**Chlorocebus sabaeus FUBP3 – Far upstream element binding protein 3**

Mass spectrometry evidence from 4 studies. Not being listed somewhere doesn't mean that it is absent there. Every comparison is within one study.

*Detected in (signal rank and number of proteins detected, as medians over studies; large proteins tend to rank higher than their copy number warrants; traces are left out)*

  COS-7 cells	#530 of 7900 (1 study)
  Vero E6 cells (Chlorocebus sabaeus with Severe acute respiratory syndrome coronavirus 2)	#1400 of 4400 (3 studies, 710 to 3300)
  Vero E6 cells	#2200 of 5100 (2 studies, 1100 to 3300)